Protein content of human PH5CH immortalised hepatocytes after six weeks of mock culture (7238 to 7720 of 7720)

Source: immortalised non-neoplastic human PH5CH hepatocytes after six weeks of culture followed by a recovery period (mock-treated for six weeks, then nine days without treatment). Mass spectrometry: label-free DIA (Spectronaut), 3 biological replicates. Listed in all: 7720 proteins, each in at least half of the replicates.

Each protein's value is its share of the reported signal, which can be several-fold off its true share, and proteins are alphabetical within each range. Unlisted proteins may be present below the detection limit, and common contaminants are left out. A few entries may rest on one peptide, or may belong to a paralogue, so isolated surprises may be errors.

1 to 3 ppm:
Gene name,Name
ABAT,"4-aminobutyrate aminotransferase, mitochondrial"
ABITRAM,Protein Abitram
ABRAXAS1,BRCA1-A complex subunit Abraxas 1
ABTB2,Ankyrin repeat and BTB/POZ domain-containing protein 2
ACAD10,Acyl-CoA dehydrogenase family member 10
ACSL5,Long-chain-fatty-acid--CoA ligase 5
ACTN2,Alpha-actinin-2
ACVR1,Activin receptor type-1
ADAT1,tRNA-specific adenosine deaminase 1
ADAT2,tRNA-specific adenosine deaminase 2
ADGRG6,Adhesion G-protein coupled receptor G6
ADNP2,Activity-dependent neuroprotector homeobox protein 2
AFG1L,AFG1-like ATPase
AGTPBP1,Cytosolic carboxypeptidase 1
AKAP5,A-kinase anchor protein 5
AKR1D1,Aldo-keto reductase family 1 member D1
ALDOB,Fructose-bisphosphate aldolase B
ALG6,"Dolichyl pyrophosphate Man9GlcNAc2 alpha-1,3-glucosyltransferase"
ALMS1,Centrosome-associated protein ALMS1
ALPL,"Alkaline phosphatase, tissue-nonspecific isozyme"
ALX4,Homeobox protein aristaless-like 4
ANKRD10,Ankyrin repeat domain-containing protein 10
ANKRD44,Serine/threonine-protein phosphatase 6 regulatory ankyrin repeat subunit B
ANKS3,Ankyrin repeat and SAM domain-containing protein 3
AP5S1,AP-5 complex subunit sigma-1
APBB1IP,Amyloid beta A4 precursor protein-binding family B member 1-interacting protein
ARHGEF17,Rho guanine nucleotide exchange factor 17
ARSA,Arylsulfatase A
ASAP2,"Arf-GAP with SH3 domain, ANK repeat and PH domain-containing protein 2"
ASPM,Abnormal spindle-like microcephaly-associated protein
ASXL1,Polycomb group protein ASXL1
BCKDHB,"2-oxoisovalerate dehydrogenase subunit beta, mitochondrial"
BCOR,BCL-6 corepressor
BCORL1,BCL-6 corepressor-like protein 1
BHMT2,S-methylmethionine--homocysteine S-methyltransferase BHMT2
BLTP2,Bridge-like lipid transfer protein family member 2
BMP1,Bone morphogenetic protein 1
BMP8B/BMP8A,Bone morphogenetic protein 8B
BNC2,Zinc finger protein basonuclin-2
BNIP3L,BCL2/adenovirus E1B 19 kDa protein-interacting protein 3-like
BRD9,Bromodomain-containing protein 9
BTN3A3,Butyrophilin subfamily 3 member A3
C19orf12,Protein C19orf12
C2CD2L,Phospholipid transfer protein C2CD2L
CA2,Carbonic anhydrase 2
CAMK1,Calcium/calmodulin-dependent protein kinase type 1
CAV2,Caveolin-2
CBX2,Chromobox protein homolog 2
CC2D2A,Coiled-coil and C2 domain-containing protein 2A
CCDC174,Coiled-coil domain-containing protein 174
CCDC90B,"Coiled-coil domain-containing protein 90B, mitochondrial"
CCP110,Centriolar coiled-coil protein of 110 kDa
CD274,Programmed cell death 1 ligand 1
CD99,CD99 antigen
CDK19,Cyclin-dependent kinase 19
CEP152,Centrosomal protein of 152 kDa
CHD6,Chromodomain-helicase-DNA-binding protein 6
CHFR,E3 ubiquitin-protein ligase CHFR
CHKB,Choline/ethanolamine kinase
CHTF8,Chromosome transmission fidelity protein 8 homolog
CLEC11A,C-type lectin domain family 11 member A
CLEC16A,Protein CLEC16A
CLN3,Battenin
CLOCK,Circadian locomoter output cycles protein kaput
CNST,Consortin
COA1,Cytochrome c oxidase assembly factor 1 homolog
COBLL1,Cordon-bleu protein-like 1
COL5A2,Collagen alpha-2(V) chain
COP1,E3 ubiquitin-protein ligase COP1
COPZ2,Coatomer subunit zeta-2
CPQ,Carboxypeptidase Q
CREG1,Protein CREG1
CRYBG2,Beta/gamma crystallin domain-containing protein 2
CRYL1,Lambda-crystallin homolog
CSPP1,Centrosome and spindle pole-associated protein 1
CTSS,Cathepsin S
D2HGDH,"D-2-hydroxyglutarate dehydrogenase, mitochondrial"
DBNDD1,Dysbindin domain-containing protein 1
DCLK2,Serine/threonine-protein kinase DCLK2
DENND11,DENN domain-containing protein 11
DGKD,Diacylglycerol kinase delta
DKK1,Dickkopf-related protein 1
DMWD,Dystrophia myotonica WD repeat-containing protein
DNAAF2,Protein kintoun
DNAJC5,DnaJ homolog subfamily C member 5
DOK1,Docking protein 1
DOP1B,Protein DOP1B
DTD2,D-aminoacyl-tRNA deacylase 2
DTNA,Dystrobrevin alpha
DUS1L,tRNA-dihydrouridine(16/17) synthase [NAD(P)(+)]-like
ELK1,ETS domain-containing protein Elk-1
ELOVL1,Very long chain fatty acid elongase 1
EME1,Structure-specific endonuclease subunit EME1
ENTPD5,Nucleoside diphosphate phosphatase ENTPD5
EPCAM,Epithelial cell adhesion molecule
EPHX2,Bifunctional epoxide hydrolase 2
EPSTI1,Epithelial-stromal interaction protein 1
ERICH1,Glutamate-rich protein 1
ERRFI1,ERBB receptor feedback inhibitor 1
EVPL,Envoplakin
F2RL1,Proteinase-activated receptor 2
FAM234B,Protein FAM234B
FAM76A,Protein FAM76A
FANCA,Fanconi anemia group A protein
FAS,Tumor necrosis factor receptor superfamily member 6
FBXO21,F-box only protein 21
FEM1B,Protein fem-1 homolog B
FHDC1,FH2 domain-containing protein 1
FKBPL,FK506-binding protein-like
FNIP1,Folliculin-interacting protein 1
GARRE1,Granule associated Rac and RHOG effector protein 1
GCNT4,"Beta-1,3-galactosyl-O-glycosyl-glycoprotein beta-1,6-N-acetylglucosaminyltransferase 4"
GGT5,Glutathione hydrolase 5 proenzyme
GLCE,D-glucuronyl C5-epimerase
GLDC,"Glycine dehydrogenase (decarboxylating), mitochondrial"
GLI3,Transcriptional activator GLI3
GORAB,RAB6-interacting golgin
GPANK1,G patch domain and ankyrin repeat-containing protein 1
GPRC5C,G-protein coupled receptor family C group 5 member C
GPX7,Glutathione peroxidase 7
GSTA1,Glutathione S-transferase A1
GSTCD,Glutathione S-transferase C-terminal domain-containing protein
GTF3A,Transcription factor IIIA
HDAC8,Histone deacetylase 8
HDDC3,"Guanosine-3',5'-bis(diphosphate) 3'-pyrophosphohydrolase MESH1"
HERPUD1,Homocysteine-responsive endoplasmic reticulum-resident ubiquitin-like domain member 1 protein
HEXIM2,Protein HEXIM2
HID1,Protein HID1
HMBOX1,Homeobox-containing protein 1
HMGN2,Non-histone chromosomal protein HMG-17
HMGXB4,HMG domain-containing protein 4
HOGA1,"4-hydroxy-2-oxoglutarate aldolase, mitochondrial"
HOMER1,Homer protein homolog 1
HVCN1,Voltage-gated hydrogen channel 1
IFNGR1,Interferon gamma receptor 1
ING1,Inhibitor of growth protein 1
INPP4B,Inositol polyphosphate 4-phosphatase type II
INPP5K,Inositol polyphosphate 5-phosphatase K
IPMK,Inositol polyphosphate multikinase
IQCJ-SCHIP1/SCHIP1,IQCJ-SCHIP1 readthrough transcript protein
IQSEC2,IQ motif and SEC7 domain-containing protein 2
ITFG2,KICSTOR complex protein ITFG2
ITPKA,Inositol-trisphosphate 3-kinase A
ITPRIP,"Inositol 1,4,5-trisphosphate receptor-interacting protein"
JAG1,Protein jagged-1
KBTBD4,Kelch repeat and BTB domain-containing protein 4
KDM3A,Lysine-specific demethylase 3A
LAMC2,Laminin subunit gamma-2
LDLRAP1,Low density lipoprotein receptor adapter protein 1
LDOC1,Protein LDOC1
LIMCH1,LIM and calponin homology domains-containing protein 1
LIN37,Protein lin-37 homolog
LMTK2,Serine/threonine-protein kinase LMTK2
LPAR1,Lysophosphatidic acid receptor 1
LPGAT1,Acyl-CoA:lysophosphatidylglycerol acyltransferase 1
LRRC41,Leucine-rich repeat-containing protein 41
LSR,Lipolysis-stimulated lipoprotein receptor
LYZ,Lysozyme C
MANBAL,Protein MANBAL
MAP1A,Microtubule-associated protein 1A
MAP3K1,Mitogen-activated protein kinase kinase kinase 1
MAPKAPK3,MAP kinase-activated protein kinase 3
MAU2,MAU2 chromatid cohesion factor homolog
MDFIC,MyoD family inhibitor domain-containing protein
METTL18,Histidine protein methyltransferase 1 homolog
MFSD9,Major facilitator superfamily domain-containing protein 9
MGA,MAX gene-associated protein
MGARP,Protein MGARP
MGLL,Monoglyceride lipase
MGST1,Microsomal glutathione S-transferase 1
MIER2,Mesoderm induction early response protein 2
MIIP,Migration and invasion-inhibitory protein
MINDY4,Probable ubiquitin carboxyl-terminal hydrolase MINDY-4
MOB3A,MOB kinase activator 3A
MPC1,Mitochondrial pyruvate carrier 1
MPC2,Mitochondrial pyruvate carrier 2
MRPL33,Large ribosomal subunit protein bL33m
MRPL42,Large ribosomal subunit protein mL42
MRPS18C,Small ribosomal subunit protein bS18m
MSANTD7,Myb/SANT-like DNA-binding domain-containing protein 7
MSRB2,"Methionine-R-sulfoxide reductase B2, mitochondrial"
MTIF3,"Translation initiation factor IF-3, mitochondrial"
MVB12B,Multivesicular body subunit 12B
MYO5B,Unconventional myosin-Vb
MYORG,Myogenesis-regulating glycosidase
NAB1,NGFI-A-binding protein 1
NANP,N-acylneuraminate-9-phosphatase
NAV2,Neuron navigator 2
NCOA7,Nuclear receptor coactivator 7
NDOR1,NADPH-dependent diflavin oxidoreductase 1
NDUFAF6,"NADH dehydrogenase (ubiquinone) complex I, assembly factor 6"
NDUFAF8,NADH dehydrogenase [ubiquinone] 1 alpha subcomplex assembly factor 8
NEIL2,Endonuclease 8-like 2
NEK4,Serine/threonine-protein kinase Nek4
NEO1,Neogenin
NFX1,Transcriptional repressor NF-X1
NHSL1,NHS-like protein 1
NIN,Ninein
NLGN4X/NLGN1/NLGN4Y/…,"Neuroligin-4, X-linked"
NOTCH3,Neurogenic locus notch homolog protein 3
NRDE2,Nuclear exosome regulator NRDE2
NRP2,Neuropilin-2
NUAK2,NUAK family SNF1-like kinase 2
NYNRIN,Protein NYNRIN
OGFOD3,2-oxoglutarate and iron-dependent oxygenase domain-containing protein 3
OGFRL1,Opioid growth factor receptor-like protein 1
OLFML2A,Olfactomedin-like protein 2A
OMA1,"Metalloendopeptidase OMA1, mitochondrial"
OSBPL6,Oxysterol-binding protein-related protein 6
OTUD3,OTU domain-containing protein 3
PAH,Phenylalanine-4-hydroxylase
PBX1,Pre-B-cell leukemia transcription factor 1
PCGF5,Polycomb group RING finger protein 5
PHACTR1,Phosphatase and actin regulator 1
PHKA1,"Phosphorylase b kinase regulatory subunit alpha, skeletal muscle isoform"
PHLDA3,Pleckstrin homology-like domain family A member 3
PHLDB3,Pleckstrin homology-like domain family B member 3
PHLPP1,PH domain leucine-rich repeat-containing protein phosphatase 1
PICK1,PRKCA-binding protein
PJA2,E3 ubiquitin-protein ligase Praja-2
PLEKHM1,Pleckstrin homology domain-containing family M member 1
PLK4,Serine/threonine-protein kinase PLK4
PLPP6,Polyisoprenoid diphosphate/phosphate phosphohydrolase PLPP6
PNMA1,Paraneoplastic antigen Ma1
POC1A,POC1 centriolar protein homolog A
PPP2R3A,Serine/threonine-protein phosphatase 2A regulatory subunit B'' subunit alpha
PPRC1,Peroxisome proliferator-activated receptor gamma coactivator-related protein 1
PRELID3B,PRELI domain containing protein 3B
PRICKLE3,Prickle planar cell polarity protein 3
PRKAR2B,cAMP-dependent protein kinase type II-beta regulatory subunit
PRR36,Proline-rich protein 36
PSEN2,Presenilin-2
PTPRS,Receptor-type tyrosine-protein phosphatase S
PUS10,tRNA pseudouridine synthase Pus10
PUSL1,tRNA pseudouridine synthase-like 1
RAB3A,Ras-related protein Rab-3A
RABL2A/RABL2B,Rab-like protein 2A
RANGRF,Ran guanine nucleotide release factor
RBKS,Ribokinase
RBL2,Retinoblastoma-like protein 2
RBM41,RNA-binding protein 41
RC3H1,Roquin-1
RGP1,RAB6A-GEF complex partner protein 2
RGS12,Regulator of G-protein signaling 12
RHBDF2,Inactive rhomboid protein 2
RHOF,Rho-related GTP-binding protein RhoF
RIC1,Guanine nucleotide exchange factor subunit RIC1
RNASEH1,Ribonuclease H1
RNF10,E3 ubiquitin-protein ligase RNF10
RNF138,E3 ubiquitin-protein ligase RNF138
RNF185,E3 ubiquitin-protein ligase RNF185
RPS6KC1,Ribosomal protein S6 kinase delta-1
RSAD1,"Radical S-adenosyl methionine domain-containing protein 1, mitochondrial"
RSPRY1,RING finger and SPRY domain-containing protein 1
SCARA3,Scavenger receptor class A member 3
SCG2,Secretogranin-2
SDR39U1,Epimerase family protein SDR39U1
SENP5,Sentrin-specific protease 5
SERPINB5,Serpin B5
SESTD1,SEC14 domain and spectrin repeat-containing protein 1
SETD1B,Histone-lysine N-methyltransferase SETD1B
SH3BP5,SH3 domain-binding protein 5
SHROOM2,Protein Shroom2
SHROOM3,Protein Shroom3
SIPA1L1,Signal-induced proliferation-associated 1-like protein 1
SLC12A6,Solute carrier family 12 member 6
SLC23A2,Solute carrier family 23 member 2
SLC25A35,Solute carrier family 25 member 35
SLC46A1,Proton-coupled folate transporter
SLC7A2,Cationic amino acid transporter 2
SMOX,Spermine oxidase
SNX19,Sorting nexin-19
SNX29,Sorting nexin-29
SORBS1,Sorbin and SH3 domain-containing protein 1
SP110,Sp110 nuclear body protein
SP6,Transcription factor Sp6
SPEG,Striated muscle preferentially expressed protein kinase
SPRY1,Protein sprouty homolog 1
SPTB,"Spectrin beta chain, erythrocytic"
SREBF2,Sterol regulatory element-binding protein 2
SRSF12,Serine/arginine-rich splicing factor 12
ST3GAL6,"Type 2 lactosamine alpha-2,3-sialyltransferase"
STAP2,Signal-transducing adaptor protein 2
STK17B,Serine/threonine-protein kinase 17B
STX1A,Syntaxin-1A
STX2,Syntaxin-2
SVEP1,"Sushi, von Willebrand factor type A, EGF and pentraxin domain-containing protein 1"
SYNE3,Nesprin-3
TAB3,TGF-beta-activated kinase 1 and MAP3K7-binding protein 3
TAF1C,TATA box-binding protein-associated factor RNA polymerase I subunit C
TBC1D1,TBC1 domain family member 1
TBC1D12,TBC1 domain family member 12
TBX3,T-box transcription factor TBX3
TEAD3,Transcriptional enhancer factor TEF-5
TEAD4,Transcriptional enhancer factor TEF-3
TENT2,Poly(A) RNA polymerase GLD2
TEP1,Telomerase protein component 1
TFDP3,Transcription factor Dp family member 3
TFPI2,Tissue factor pathway inhibitor 2
THAP3,THAP domain-containing protein 3
THAP4,Peroxynitrite isomerase THAP4
TIMM10B,Mitochondrial import inner membrane translocase subunit Tim10 B
TM4SF1,Transmembrane 4 L6 family member 1
TMEM161A,Transmembrane protein 161A
TMEM222,Transmembrane protein 222
TMEM40,Transmembrane protein 40
TMEM51,Transmembrane protein 51
TMEM59,Transmembrane protein 59
TNFRSF10A,Tumor necrosis factor receptor superfamily member 10A
TPD52L1,Tumor protein D53
TRAPPC10,Trafficking protein particle complex subunit 10
TRIM4,E3 ubiquitin-protein ligase TRIM4
TRIM46,Tripartite motif-containing protein 46
TRIM60,Tripartite motif-containing protein 60
TSTD1,Thiosulfate:glutathione sulfurtransferase
TTC31,Tetratricopeptide repeat protein 31
TTC8,Tetratricopeptide repeat protein 8
TUBE1,Tubulin epsilon chain
TUBGCP5,Gamma-tubulin complex component 5
TULP3,Tubby-related protein 3
TWSG1,Twisted gastrulation protein homolog 1
TXNDC15,Thioredoxin domain-containing protein 15
UBA7,Ubiquitin-like modifier-activating enzyme 7
UBE2E2,Ubiquitin-conjugating enzyme E2 E2
UBN1,Ubinuclein-1
UBN2,Ubinuclein-2
UBXN2A,UBX domain-containing protein 2A
UBXN8,UBX domain-containing protein 8
UGT1A7,UDP-glucuronosyltransferase 1A7
ULK3,Serine/threonine-protein kinase ULK3
USF2,Upstream stimulatory factor 2
USP43,Ubiquitin carboxyl-terminal hydrolase 43
VGLL4,Transcription cofactor vestigial-like protein 4
VPS13B,Intermembrane lipid transfer protein VPS13B
WASH6P,WAS protein family homolog 6
WDR41,WD repeat-containing protein 41
WIPF1,WAS/WASL-interacting protein family member 1
WNT5A,Protein Wnt-5a
WWC1,Protein KIBRA
WWC2,Protein WWC2
WWC3,Protein WWC3
ZBED4,Zinc finger BED domain-containing protein 4
ZBTB4,Zinc finger and BTB domain-containing protein 4
ZC3H10,Zinc finger CCCH domain-containing protein 10
ZC3H12A,Endoribonuclease ZC3H12A
ZFAND5,AN1-type zinc finger protein 5
ZNF124,Zinc finger protein 124
ZNF131,Zinc finger protein 131
ZNF277,Zinc finger protein 277
ZNF503,Zinc finger protein 503
ZNF556,Zinc finger protein 556
ZNF580,Zinc finger protein 580
ZNF639,Zinc finger protein 639
ZNF646,Zinc finger protein 646
ZNF655,Zinc finger protein 655
ZNF696,Zinc finger protein 696
ZNF787,Zinc finger protein 787
ZNF8,Zinc finger protein 8
ZNF813,Zinc finger protein 813
ZNF891,Zinc finger protein 891

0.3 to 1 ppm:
Gene,Name
ABCC11,ATP-binding cassette sub-family C member 11
ADAM19,Disintegrin and metalloproteinase domain-containing protein 19
ANKRD33B,Ankyrin repeat domain-containing protein 33B
ARID3A,AT-rich interactive domain-containing protein 3A
ATF3,Cyclic AMP-dependent transcription factor ATF-3
ATXN7,Ataxin-7
BMPR2,Bone morphogenetic protein receptor type-2
BNC1,Zinc finger protein basonuclin-1
BTK,Tyrosine-protein kinase BTK
CAPN8,Calpain-8
CENPL,Centromere protein L
CEP95,Centrosomal protein of 95 kDa
CHST7,Carbohydrate sulfotransferase 7
CITED2,Cbp/p300-interacting transactivator 2
COL8A1,Collagen alpha-1(VIII) chain
CPM,Carboxypeptidase M
CYFIP2,Cytoplasmic FMR1-interacting protein 2
DGCR6/DGCR6L,Protein DGCR6
DIXDC1,Dixin
DNAJB5,DnaJ homolog subfamily B member 5
DOLPP1,Dolichyldiphosphatase 1
DPH3,Diphthamide biosynthesis protein 3
EVL,Ena/VASP-like protein
FAT4,Protocadherin Fat 4
FOXO1,Forkhead box protein O1
GALNT3,Polypeptide N-acetylgalactosaminyltransferase 3
GCAT,"2-amino-3-ketobutyrate coenzyme A ligase, mitochondrial"
GMCL1,Germ cell-less protein-like 1
GNA14,Guanine nucleotide-binding protein subunit alpha-14
GPC3,Glypican-3
GPRASP2,G-protein coupled receptor-associated sorting protein 2
GRAMD4,GRAM domain-containing protein 4
HROB,Homologous recombination OB-fold protein
IQGAP2,Ras GTPase-activating-like protein IQGAP2
ITGA9,Integrin alpha-9
ITPKC,Inositol-trisphosphate 3-kinase C
L3MBTL3,Lethal(3)malignant brain tumor-like protein 3
LILRA4,Leukocyte immunoglobulin-like receptor subfamily A member 4
LZTS3,Leucine zipper putative tumor suppressor 3
MAOB,Amine oxidase [flavin-containing] B
MBLAC1,Metallo-beta-lactamase domain-containing protein 1
MBP,Myelin basic protein
MCC,Colorectal mutant cancer protein
MID1IP1,Mid1-interacting protein 1
MT2A,Metallothionein-2
MTRF1L,"Peptide chain release factor 1-like, mitochondrial"
MUS81,Structure-specific endonuclease subunit MUS81
MYNN,Myoneurin
NBEA,Neurobeachin
NEU3,Sialidase-3
NHSL2,NHS-like protein 2
NOCT,Nocturnin
NRG1,"Pro-neuregulin-1, membrane-bound isoform"
OAS2,2'-5'-oligoadenylate synthase 2
PANK1,Pantothenate kinase 1
PCDHGA5,Protocadherin gamma-A5
PIK3AP1,Phosphoinositide 3-kinase adapter protein 1
PIP5K1C,Phosphatidylinositol 4-phosphate 5-kinase type-1 gamma
PLAUR,Urokinase plasminogen activator surface receptor
PRKAB2,5'-AMP-activated protein kinase subunit beta-2
RAD51D,DNA repair protein RAD51 homolog 4
RCHY1,RING finger and CHY zinc finger domain-containing protein 1
REST,RE1-silencing transcription factor
RFX7,DNA-binding protein RFX7
RGPD1,RANBP2-like and GRIP domain-containing protein 1
S100P,Protein S100-P
SARG,Specifically androgen-regulated gene protein
SCNM1,Sodium channel modifier 1
SDHAF1,"Succinate dehydrogenase assembly factor 1, mitochondrial"
SERPINB2,Plasminogen activator inhibitor 2
SIAH2,E3 ubiquitin-protein ligase SIAH2
SLC16A10,Monocarboxylate transporter 10
SLC19A2,Thiamine transporter 1
SLC25A21,Mitochondrial 2-oxodicarboxylate carrier
SLC35A1,CMP-sialic acid transporter
SLC43A1,Large neutral amino acids transporter small subunit 3
SOCS2,Suppressor of cytokine signaling 2
SS18L1,Calcium-responsive transactivator
STARD3,StAR-related lipid transfer protein 3
SULT1E1,Sulfotransferase 1E1
TIMM17A,Mitochondrial import inner membrane translocase subunit Tim17-A
TIMP2,Metalloproteinase inhibitor 2
TNFAIP1,BTB/POZ domain-containing adapter for CUL3-mediated RhoA degradation protein 2
TOB2,Protein Tob2
TOX2,TOX high mobility group box family member 2
TRAF1,TNF receptor-associated factor 1
TRAF4,TNF receptor-associated factor 4
TRAK2,Trafficking kinesin-binding protein 2
TRPM4,Transient receptor potential cation channel subfamily M member 4
UBE3B,Ubiquitin-protein ligase E3B
UBTD2,Ubiquitin domain-containing protein 2
UGT2A2,UDP-glucuronosyltransferase 2A2
UGT2B28,UDP-glucuronosyltransferase 2B28
WNK2,Serine/threonine-protein kinase WNK2
XYLT1,Xylosyltransferase 1
YAF2,YY1-associated factor 2
YBEY,Endoribonuclease YbeY
ZBTB17,Zinc finger and BTB domain-containing protein 17
ZCCHC13,Zinc finger CCHC domain-containing protein 13
ZEB1,Zinc finger E-box-binding homeobox 1
ZFP2,Zinc finger protein ZFP2
ZFYVE26,Zinc finger FYVE domain-containing protein 26
ZNF121,Zinc finger protein 121
ZNF239,Zinc finger protein 239
ZNF883,Zinc finger protein 883

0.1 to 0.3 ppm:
Gene,Protein name
AGO4,Protein argonaute-4
CARD6,Caspase recruitment domain-containing protein 6
CCDC28A,Coiled-coil domain-containing protein 28A
DHRS2,"Dehydrogenase/reductase SDR family member 2, mitochondrial"
H2AX,Histone H2AX
ILDR2,Immunoglobulin-like domain-containing receptor 2
KIF3C,Kinesin-like protein KIF3C
LRRC10,Leucine-rich repeat-containing protein 10
MDM2,E3 ubiquitin-protein ligase Mdm2
SNAP25,Synaptosomal-associated protein 25
SREBF1,Sterol regulatory element-binding protein 1
TSPAN2,Tetraspanin-2
ZNF658,Zinc finger protein 658

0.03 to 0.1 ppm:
Gene name,Description
C1orf21,Uncharacterized protein C1orf21
SLC35D2,Nucleotide sugar transporter SLC35D2
SOX17,Transcription factor SOX-17
TTLL3,Tubulin monoglycylase TTLL3

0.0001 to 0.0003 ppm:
Symbol,Name
SOX4,Transcription factor SOX-4